# Protein abundance in whole Helicobacter pylori J99 cells grown on agar [1-375 of 1126]

Helicobacter pylori strain J99, a human gastric pathogen, was grown on agar plates, harvested by scraping and analysed as a whole-cell proteome without fixation. This total proteome served as the reference inventory for a surface-shaving screen for vaccine candidates. Abundances are estimated from peptide intensities normalised to protein size, so they approximate relative copy numbers.

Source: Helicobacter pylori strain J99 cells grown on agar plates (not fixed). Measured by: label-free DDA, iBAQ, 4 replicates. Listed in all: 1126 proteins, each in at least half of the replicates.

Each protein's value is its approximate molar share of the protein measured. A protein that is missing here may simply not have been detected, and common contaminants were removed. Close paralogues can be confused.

Elongation factor Tu (tuf): 15000 ppm; Catalase (katA): 15000 ppm; Alkyl hydroperoxide reductase C (ahpC): 15000 ppm; Co-chaperonin GroES (groES): 14000 ppm; DNA protection during starvation protein (dps): 13000 ppm; THIOREDOXIN (jhp_1351): 12000 ppm; Chaperonin GroEL (groEL): 12000 ppm; Thioredoxin (trxA): 12000 ppm; Urease subunit alpha (ureA): 12000 ppm; Acyl carrier protein (acpP): 11000 ppm; Urease subunit beta (ureB): 11000 ppm; Small ribosomal subunit protein uS7 (rpsG): 11000 ppm; Small ribosomal subunit protein uS10 (rpsJ): 8600 ppm; Cytosol aminopeptidase (pepA): 7900 ppm; UPF0174 protein jhp_1494 (jhp_1494): 7800 ppm; Large ribosomal subunit protein bL12 (rplL): 7700 ppm; Small ribosomal subunit protein bS21 (rpsU): 7300 ppm; Large ribosomal subunit protein uL5 (rplE): 7300 ppm; DNA-binding protein HU (hup): 7100 ppm; Thiol peroxidase (tpx): 7000 ppm; HYDANTOIN UTILIZATION (jhp_0633): 6500 ppm; Isocitrate dehydrogenase [NADP] (icd): 6400 ppm; Large ribosomal subunit protein uL15 (rplO): 6200 ppm; Superoxide dismutase [Fe] (sodB): 6200 ppm; Small ribosomal subunit protein uS12 (rpsL): 6000 ppm.
Small ribosomal subunit protein uS17 (rpsQ): 6000 ppm; ZINC-DEPENDENT ALCOHOL DEHYDROGENASE (jhp_1030): 5900 ppm; Large ribosomal subunit protein uL2 (rplB): 5800 ppm; Fructose-bisphosphate aldolase (fba): 5700 ppm; Nucleoside diphosphate kinase (ndk): 5400 ppm; Citrate synthase (gltA): 5400 ppm; Large ribosomal subunit protein bL21 (rplU): 5300 ppm; Large ribosomal subunit protein uL6 (rplF): 5300 ppm; HYDANTOIN UTILIZATION (jhp_0632): 5200 ppm; Putative (jhp_0631): 5200 ppm; Outer membrane protein (jhp_1054): 5000 ppm; Elongation factor P (efp): 4700 ppm; Small ribosomal subunit protein uS4 (rpsD): 4700 ppm; Putative (jhp_0301): 4700 ppm; Peptide methionine sulfoxide reductase MsrA/MsrB (msrAB): 4600 ppm; Large ribosomal subunit protein uL11 (rplK): 4600 ppm; ATP synthase subunit beta (atpD): 4500 ppm; Thioredoxin reductase (trxB): 4500 ppm; Small ribosomal subunit protein uS13 (rpsM): 4500 ppm; SUBUNIT OF 2-OXOGLUTARATE OXIDOREDUCTASE (oorA): 4500 ppm; Aliphatic amidase (amiE): 4500 ppm; Aconitate hydratase B (acnB): 4500 ppm; Succinyl-CoA:3-ketoacid coenzyme A transferase subunit A (scoA): 4400 ppm; Large ribosomal subunit protein uL29 (rpmC): 4400 ppm; Large ribosomal subunit protein uL10 (rplJ): 4400 ppm.
Large ribosomal subunit protein uL23 (rplW): 4300 ppm; ATP synthase subunit alpha (atpA): 4300 ppm; Hydrogenase/urease maturation factor HypB (hypB): 4300 ppm; Oxygen-insensitive NADPH nitroreductase (rdxA): 4200 ppm; Putative (jhp_1206): 4200 ppm; Elongation factor G (fusA): 4200 ppm; Lipoprotein (jhp_1472): 4200 ppm; LPP20 lipoprotein (lpp20): 4100 ppm; Large ribosomal subunit protein uL4 (rplD): 4000 ppm; Neuraminyllactose-binding hemagglutinin (hpaA): 4000 ppm; Large ribosomal subunit protein bL25 (rplY): 3900 ppm; Small ribosomal subunit protein bS18 (rpsR): 3900 ppm; Bacterial non-heme ferritin (ftnA): 3900 ppm; Small ribosomal subunit protein uS19 (rpsS): 3900 ppm; Putative (jhp_0118): 3800 ppm; Putative (jhp_0216): 3800 ppm; Putative (jhp_0766): 3700 ppm; 3-oxoacyl-[acyl-carrier-protein] reductase (fabG): 3700 ppm; Putative (jhp_0543): 3600 ppm; SUBUNIT OF 2-OXOGLUTARATE OXIDOREDUCTASE (oorB): 3600 ppm; Large ribosomal subunit protein bL9 (rplI): 3600 ppm; Flavodoxin (fldA): 3600 ppm; Small ribosomal subunit protein uS9 (rpsI): 3600 ppm; Putative peptidyl-prolyl cis-trans isomerase jhp_0161 (jhp_0161): 3600 ppm; Putative (jhp_0658): 3600 ppm.
Large ribosomal subunit protein bL31 (rpmE): 3500 ppm; Outer membrane protein-adhesin (babA): 3500 ppm; Cytotoxicity-associated immunodominant antigen (cagA): 3500 ppm; Large ribosomal subunit protein bL20 (rplT): 3500 ppm; Small ribosomal subunit protein uS2 (rpsB): 3500 ppm; Elongation factor Ts (tsf): 3400 ppm; Outer membrane protein (jhp_0424): 3200 ppm; Pyridoxine 5'-phosphate synthase (pdxJ): 3200 ppm; Large ribosomal subunit protein uL18 (rplR): 3200 ppm; Pyruvate ferrodoxin oxidoreductase (porB): 3200 ppm; Trigger factor (tig): 3100 ppm; Putative (jhp_0511): 3100 ppm; Fumarate hydratase class II (fumC): 3100 ppm; Cag island protein (orf6): 3100 ppm; Small ribosomal subunit protein bS1 (rpsA): 3100 ppm; Putative (jhp_0173): 3100 ppm; RutC family protein jhp_0879 (jhp_0879): 3100 ppm; Pyruvate ferrodoxin oxidoreductase (porG): 3100 ppm; Inorganic pyrophosphatase (ppa): 3100 ppm; Large ribosomal subunit protein uL3 (rplC): 3000 ppm; Urease accessory protein UreG (ureG): 3000 ppm; Small ribosomal subunit protein uS11 (rpsK): 3000 ppm; SUBUNIT OF 2-OXOGLUTARATE OXIDOREDUCTASE (oorC): 3000 ppm; Chaperone protein DnaK (dnaK): 3000 ppm; Large ribosomal subunit protein uL14 (rplN): 3000 ppm.
DNA-directed RNA polymerase subunit alpha (rpoA): 3000 ppm; Large ribosomal subunit protein uL22 (rplV): 3000 ppm; Putative (jhp_1469): 2900 ppm; Putative (jhp_0089): 2900 ppm; Methyl-accepting chemotaxis protein (MCP) (jhp_0546): 2800 ppm; Small ribosomal subunit protein uS15 (rpsO): 2800 ppm; Large ribosomal subunit protein bL28 (rpmB): 2800 ppm; Small ribosomal subunit protein bS6 (rpsF): 2800 ppm; Cytochrome c-553 (jhp_1148): 2800 ppm; Large ribosomal subunit protein uL1 (rplA): 2800 ppm; Large ribosomal subunit protein uL13 (rplM): 2700 ppm; Chemotaxis protein CheY1 (cheY1): 2700 ppm; Large ribosomal subunit protein bL17 (rplQ): 2700 ppm; Chaperone protein ClpB (clpB): 2600 ppm; Pyruvate ferrodoxin oxidoreductase (porA): 2600 ppm; Large ribosomal subunit protein bL34 (rpmH): 2600 ppm; Proline peptidase (pepQ): 2600 ppm; Putative (jhp_0290): 2500 ppm; Phosphoglycerate kinase (pgk): 2500 ppm; Large ribosomal subunit protein bL27 (rpmA): 2400 ppm; Small ribosomal subunit protein uS5 (rpsE): 2400 ppm; IRON-REGULATED OUTER MEMBRANE PROTEIN (frpB_3): 2400 ppm; Translation initiation factor IF-1 (infA): 2400 ppm; OLIGOPEPTIDASE (pepF): 2400 ppm; Putative (jhp_0657): 2300 ppm.
ACETYL-COA ACETYLTRANSFERASE (thl): 2300 ppm; Putative (jhp_0295): 2200 ppm; Putative (jhp_0119): 2200 ppm; TRANSCRIPTIONAL REGULATOR (jhp_0381): 2200 ppm; Small ribosomal subunit protein uS3 (rpsC): 2200 ppm; Small ribosomal subunit protein uS8 (rpsH): 2200 ppm; Protein VdlD (vdlD): 2100 ppm; Succinyl-CoA:3-ketoacid coenzyme A transferase subunit B (scoB): 2100 ppm; S-adenosylmethionine synthase (metK): 2100 ppm; Uncharacterized HIT-like protein jhp_0977 (jhp_0977): 2100 ppm; Glutathione hydrolase proenzyme (ggt): 2000 ppm; Large ribosomal subunit protein uL16 (rplP): 2000 ppm; Outer membrane protein (jhp_0438): 2000 ppm; Putative (jhp_0775): 2000 ppm; Chaperone protein HtpG (htpG): 2000 ppm; 6,7-dimethyl-8-ribityllumazine synthase (ribH): 2000 ppm; Protein RecA (recA): 2000 ppm; Putative (jhp_1205): 1900 ppm; Putative (jhp_0892): 1900 ppm; Beta sliding clamp (dnaN): 1900 ppm; Outer membrane protein/porin (hopE): 1900 ppm; Biotin carboxyl carrier protein of acetyl-CoA carboxylase (accB): 1900 ppm; 2-dehydro-3-deoxy-phosphogluconate aldolase (eda): 1800 ppm; 3-oxoacyl-[acyl-carrier-protein] synthase 2 (fabB): 1800 ppm; Malonyl CoA-acyl carrier protein transacylase (fabD): 1800 ppm.
THIOREDOXIN REDUCTASE (trxB_2): 1800 ppm; ATP synthase epsilon chain (atpC): 1800 ppm; Ferric uptake regulation protein (fur): 1800 ppm; COP-associated protein (copP): 1800 ppm; Malate:quinone oxidoreductase (mqo): 1800 ppm; Aspartate ammonia-lyase (aspA): 1800 ppm; CARBOXYL-TERMINAL PROTEASE (prc): 1700 ppm; Large ribosomal subunit protein uL24 (rplX): 1700 ppm; Glutamine synthetase (glnA): 1700 ppm; Neuraminyllactose-binding hemagglutinin (jhp_0971): 1700 ppm; Fumarate reductase flavoprotein subunit (frdA): 1700 ppm; Acyl-[acyl-carrier-protein]--UDP-N-acetylglucosamine O-acyltransferase (lpxA): 1700 ppm; Outer membrane function (jhp_1103): 1600 ppm; Large ribosomal subunit assembly factor BipA (bipA): 1600 ppm; Putative (jhp_0996): 1600 ppm; Methyl-accepting chemotaxis protein (MCP) (jhp_0095): 1600 ppm; Peptidyl-prolyl cis-trans isomerase (ppiA): 1600 ppm; Outer membrane protein/porin (hopC): 1600 ppm; Putative (jhp_0557): 1600 ppm; Fumarate reductase iron-sulfur subunit (frdB): 1600 ppm; Bifunctional DNA-directed RNA polymerase subunit beta-beta' (rpoBC): 1600 ppm; ATP synthase subunit b (atpF): 1600 ppm; PROTEASE DO (htrA): 1600 ppm; Transcription elongation factor GreA (greA): 1500 ppm; Putative (jhp_0253): 1500 ppm.
Putative (jhp_0204): 1500 ppm; Transcription termination/antitermination protein NusG (nusG): 1500 ppm; Adenylate kinase (adk): 1500 ppm; Acetate kinase (ackA): 1500 ppm; Probable tautomerase jhp_0858 (jhp_0858): 1500 ppm; Penicillin-binding protein activator LpoB (jhp_1350): 1500 ppm; 2-dehydro-3-deoxyphosphooctonate aldolase (kdsA): 1500 ppm; 3-hydroxyacyl-[acyl-carrier-protein] dehydratase FabZ (fabZ): 1400 ppm; Cysteine desulfurase IscS (iscS): 1400 ppm; Putative (jhp_0136): 1400 ppm; Cytochrome oxidase (CBB3-TYPE) (fixO): 1400 ppm; AMINO ACID ABC TRANSPORTER, BINDING PROTEIN (jhp_1099): 1400 ppm; Ribosome-binding ATPase YchF (ychF): 1400 ppm; Putative (jhp_1163): 1400 ppm; Putative (jhp_0573): 1400 ppm; Outer membrane protein (jhp_0212): 1400 ppm; Ribosome-recycling factor (frr): 1400 ppm; ATP synthase gamma chain (atpG): 1400 ppm; Sec translocon accessory complex subunit YajC (yajC): 1400 ppm; Cell division protein FtsZ (ftsZ): 1400 ppm; 5'-nucleotidase SurE (surE): 1400 ppm; Single-stranded DNA-binding protein (ssb): 1400 ppm; Putative (jhp_0668): 1400 ppm; DNA-directed RNA polymerase subunit omega (rpoZ): 1300 ppm; Outer membrane protein/porin (hopB): 1300 ppm.
SUBUNIT OF 2-OXOGLUTARATE OXIDOREDUCTASE (oorD): 1300 ppm; ATP-dependent zinc metalloprotease FtsH (ftsH): 1300 ppm; Putative (jhp_1400): 1300 ppm; Putative (jhp_1100): 1300 ppm; S-ribosylhomocysteine lyase (luxS): 1200 ppm; Putative peroxiredoxin bcp (bcp): 1200 ppm; Aminotransferase (aspB): 1200 ppm; Putative (orf1): 1200 ppm; Putative (jhp_0156): 1200 ppm; L-glutamate gamma-semialdehyde dehydrogenase (putA): 1200 ppm; PROCESSING PROTEASE (jhp_0602): 1200 ppm; Aspartate--tRNA(Asp/Asn) ligase (aspS): 1200 ppm; Putative (jhp_0012): 1200 ppm; D-3-phosphoglycerate dehydrogenase (serA): 1200 ppm; ATP synthase F1, subunit delta (atpH): 1200 ppm; Outer membrane protein (jhp_0237): 1200 ppm; Putative (jhp_0839): 1200 ppm; Protein GrpE (grpE): 1200 ppm; Putative (jhp_1144): 1200 ppm; Short chain dehydrogenase (jhp_0409): 1200 ppm; Phosphate acetyltransferase (pta): 1200 ppm; Ribonuclease J (rnj): 1200 ppm; Biotin carboxylase (accC): 1100 ppm; Enolase (eno): 1100 ppm; Iron-sulfur cluster carrier protein (mrp): 1100 ppm.
Uroporphyrinogen decarboxylase (hemE): 1100 ppm; Efflux transporter (jhp_0553): 1100 ppm; Isoleucine--tRNA ligase (ileS): 1100 ppm; Fumarate reductase cytochrome b subunit (frdC): 1100 ppm; Small ribosomal subunit protein bS16 (rpsP): 1100 ppm; Serine hydroxymethyltransferase (glyA): 1100 ppm; Enoyl-[acyl-carrier-protein] reductase [NADH] FabI (fabI): 1100 ppm; Inosine-5'-monophosphate dehydrogenase (guaB): 1100 ppm; Small ribosomal subunit protein uS14 (rpsZ): 1100 ppm; Putative (jhp_0552): 1000 ppm; Putative (jhp_1470): 1000 ppm; TRANSCRIPTIONAL REGULATOR (jhp_0152): 1000 ppm; Outer membrane protein (jhp_1394): 1000 ppm; Putative (jhp_0720): 1000 ppm; Phosphate acyltransferase (plsX): 1000 ppm; DEAD-box ATP-dependent RNA helicase RhpA (deaD): 1000 ppm; Ubiquinol cytochrome c oxidoreductase, cytochrome c1 subunit (petC): 1000 ppm; Polyamine aminopropyltransferase (speE): 990 ppm; LIPOPOLYSACCHARIDE BIOSYNTHESIS PROTEIN (jhp_0620): 990 ppm; Cytochrome c oxidase subunit III (fixP): 970 ppm; histidine kinase (cheA): 960 ppm; ATP synthase B (atpX): 960 ppm; TRANSCRIPTIONAL REGULATOR (jhp_1207): 960 ppm; Cag island protein (cagF): 960 ppm; Putative (jhp_0172): 960 ppm.
Aminodeoxyfutalosine nucleosidase (mtnN): 950 ppm; Cell shape-determining protein MreB (mreB): 940 ppm; tRNA-specific 2-thiouridylase MnmA (mnmA): 930 ppm; Catalase-related peroxidase (jhp_0437): 930 ppm; Outer membrane protein-adhesin (babB): 930 ppm; Putative (jhp_0218): 930 ppm; Nitrogen fixation protein NifU (jhp_0207): 920 ppm; 3-dehydroquinate dehydratase (aroQ): 920 ppm; Glutamate-1-semialdehyde 2,1-aminomutase (hemL): 910 ppm; CTP synthase (pyrG): 910 ppm; FKBP-type peptidyl-prolyl cis-trans isomerase SlyD (slyD): 890 ppm; 2,3,4,5-TETRAHYDROPYRIDINE-2-CARBOXYLATE N-SUCCINYLTRANSFERASE (dapD): 890 ppm; Outer membrane protein (jhp_0662): 890 ppm; Methyl-accepting chemotaxis protein (MCP) (jhp_0075): 880 ppm; DIPEPTIDE TRANSPORT SYSTEM DIPEPTIDE TRANSPORT SYSTEM ATP-BINDING PROTEIN (dppD): 880 ppm; Putative (jhp_0294): 880 ppm; Putative beta-lactamase HcpC (hcpC): 870 ppm; Lysine--tRNA ligase (lysS): 870 ppm; Putative (jhp_1457): 870 ppm; Putative (jhp_0915): 870 ppm; Lon protease (lon): 860 ppm; Putative (jhp_1356): 860 ppm; ATP-dependent protease ATPase subunit HslU (hslU): 860 ppm; Phosphoribosylamine--glycine ligase (purD): 860 ppm; Aspartyl/glutamyl-tRNA(Asn/Gln) amidotransferase subunit B (gatB): 850 ppm.
Adenine phosphoribosyltransferase (apt): 840 ppm; Uncharacterized protein jhp_0123 (jhp_0123): 840 ppm; Putative (jhp_1347): 840 ppm; Transaldolase (tal): 830 ppm; Leucine--tRNA ligase (leuS): 820 ppm; Co-chaperone with DnaK (dnaJ_1): 820 ppm; NADH oxidoreductase I (nuoG): 820 ppm; Chemotaxis protein (cheV_1): 810 ppm; Putative (jhp_0190): 810 ppm; Neuraminyllactose-binding hemagglutinin (jhp_0444): 810 ppm; carbonic anhydrase (jhp_1112): 800 ppm; Fructose-1,6-bisphosphatase class 1 (fbp): 800 ppm; phospholipase D (jhp_0306): 800 ppm; ATP-dependent Clp protease proteolytic subunit (clpP): 790 ppm; Phenylalanine--tRNA ligase beta subunit (pheT): 790 ppm; Phosphogluconate dehydratase (edd): 790 ppm; GLYCERALDEHYDE 3-PHOSPHATE DEHYDROGENASE (gap_2): 790 ppm; Signal recognition particle protein (ffh): 780 ppm; Ribosomal silencing factor RsfS (rsfS): 780 ppm; Beta-ketoacyl-[acyl-carrier-protein] synthase III (fabH): 770 ppm; Putative (jhp_0233): 770 ppm; Outer membrane protein (jhp_0238): 770 ppm; Large ribosomal subunit protein bL19 (rplS): 770 ppm; Uridylate kinase (pyrH): 770 ppm; Alanine dehydrogenase 1 (ald): 770 ppm.
Putative (jhp_0667): 760 ppm; Outer membrane protein (jhp_1362): 760 ppm; ATP-dependent Clp protease ATP-binding subunit ClpX (clpX): 760 ppm; Glycerol-3-phosphate acyltransferase (plsY): 750 ppm; Putative (jhp_0420): 750 ppm; Putative beta-lactamase HcpD (hcpD): 740 ppm; Methionine aminopeptidase (map): 740 ppm; Putative biopolymer transport protein ExbB-like 2 (jhp_1338): 730 ppm; Phosphohexosemutase (jhp_1196): 730 ppm; ZINC PROTEASE (jhp_0411): 730 ppm; Pyruvate ferrodoxin oxidoreductase (porD): 730 ppm; Aminodeoxyfutalosine synthase (mqnE): 720 ppm; Glucokinase (glk): 720 ppm; Putative (jhp_1157): 720 ppm; Cystathionine gamma-synthase (metB): 720 ppm; Putative (jhp_0887): 700 ppm; NADH-quinone oxidoreductase subunit I (nuoI): 690 ppm; Protein translocase subunit SecA (secA): 690 ppm; PERIPLASMIC DIPEPTIDE TRANSPORT SUBSTRATE-BINDING PROTEIN (dppA): 690 ppm; Outer membrane protein (jhp_0614): 670 ppm; GDP-L-fucose synthase (fcl): 670 ppm; Ubiquinol cytochrome c oxidoreductase, 2Fe-2S subunit (petA): 670 ppm; D-amino acid dehydrogenase (dadA): 650 ppm; Putative (jhp_0907): 650 ppm; NADH-quinone oxidoreductase subunit B (nuoB): 650 ppm.
dCTP deaminase (dcd): 640 ppm; Putative (jhp_1004): 640 ppm; Branched-chain-amino-acid aminotransferase (ilvE): 630 ppm; Orotidine 5'-phosphate decarboxylase (pyrF): 630 ppm; 6-phosphogluconolactonase (pgl): 620 ppm; Cell division protein FtsA (ftsA): 620 ppm; Putative (jhp_0260): 620 ppm; Septum site-determining protein MinD (minD): 620 ppm; Putative nickel-responsive regulator (jhp_1257): 620 ppm; NADH oxidoreductase I (nuoF): 620 ppm; Keto-acid dehydrogenase (jhp_0088): 610 ppm; Glucose-6-phosphate 1-dehydrogenase (zwf): 610 ppm; Translation initiation factor IF-3 (infC): 600 ppm; Purine nucleoside phosphorylase DeoD-type (deoD): 600 ppm; Transcription termination/antitermination protein NusA (nusA): 600 ppm; DNA gyrase subunit B (gyrB): 600 ppm; Orotate phosphoribosyltransferase (pyrE): 600 ppm; Putative (jhp_0710): 600 ppm; Flagellar assembly factor FliW 2 (fliW2): 600 ppm; 4-hydroxy-3-methylbut-2-enyl diphosphate reductase (ispH): 600 ppm; Biopolymer transport protein ExbB (exbB): 590 ppm; Flagellar protein FliL (fliL): 590 ppm; Transketolase (tktA): 590 ppm; Threonine--tRNA ligase (thrS): 590 ppm; Phosphoenolpyruvate synthase (ppsA): 580 ppm.
Phospho-2-dehydro-3-deoxyheptonate aldolase (aroF): 580 ppm; Putative (jhp_0125): 580 ppm; Translation initiation factor IF-2 (infB): 580 ppm; Outer membrane protein (jhp_0870): 580 ppm; Flagellin A (flaA): 570 ppm; CDP-diacylglycerol pyrophosphatase (cdh): 570 ppm; Putative (jhp_0390): 570 ppm; Protein TonB (tonB): 560 ppm; Dihydroorotate dehydrogenase (quinone) (pyrD): 560 ppm; Ribonucleoside-diphosphate reductase subunit alpha (nrdA): 560 ppm; Histidine kinase-MCP coupling protein (cheW): 550 ppm; DIPEPTIDE TRANSPORT SYSTEM ATP-BINDING PROTEIN (dppF): 550 ppm; CYCLOPOCYCLOPROPANE FATTY ACID SYNTHASE (cfa): 550 ppm; Triosephosphate isomerase (tpiA): 550 ppm; Cadmium, zinc and cobalt-transporting ATPase (cadA): 540 ppm; Methionine--tRNA ligase (metG): 540 ppm; Putative (jhp_0911): 540 ppm; IRON(III) DICITRATE TRANSPORT PROTEIN (fecA_1): 540 ppm; Putative biopolymer transport protein ExbD-like 2 (jhp_1339): 530 ppm; Urease accessory protein UreH (ureH): 530 ppm; Arginine--tRNA ligase (argS): 530 ppm; Probable chromosome-partitioning protein ParB (parB): 520 ppm; ADP-L-GLYCERO-D-MANNOHEPTOSE-6-EPIMERASE (gmhD): 520 ppm; Oxygen-independent coproporphyrinogen III oxidase (hemN): 520 ppm; Bifunctional protein FolD (folD): 520 ppm.

Elongation factor Tu, catalase, the peroxiredoxin AhpC, the GroES/GroEL chaperonin, Dps and the urease subunits UreA and UreB are among the most abundant proteins. Antioxidant defence and urease, which buffers the bacterium against gastric acid, are hallmarks of this organism. Several ribosomal proteins and thioredoxins also rank near the top.